Equus caballus Acylglycerol kinase, mitochondrial (AGK) [A0A9L0SY85]

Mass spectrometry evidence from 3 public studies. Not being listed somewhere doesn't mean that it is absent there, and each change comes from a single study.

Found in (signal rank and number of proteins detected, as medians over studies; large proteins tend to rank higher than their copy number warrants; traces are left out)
left ventricle	no. 760 of 4500 (1 study)
right ventricle	no. 900 of 4600 (1 study)
right atrium	no. 950 of 4800 (1 study)
left atrium	no. 1000 of 4500 (1 study)
common digital extensor tendon	no. 1400 of 3800 (1 study)
superficial digital flexor tendon	no. 1600 of 4600 (1 study)
deep digital flexor tendon	no. 1600 of 3900 (1 study)
articular cartilage	no. 1600 of 3000 (1 study)